== Glutathione S-transferase 3, mitochondrial (mgst3a) in Danio rerio [Q7ZUH8] ==

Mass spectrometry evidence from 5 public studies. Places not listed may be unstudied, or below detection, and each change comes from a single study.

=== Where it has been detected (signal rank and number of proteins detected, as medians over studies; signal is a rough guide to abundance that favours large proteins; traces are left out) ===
  heart	rank 320 of 1200 (1 study)
  liver	rank 1600 of 3000 (2 studies, 470 to 2700)
  sperm	rank 2300 of 4700 (1 study)
  PAC2 cells	rank 3200 of 6400 (1 study)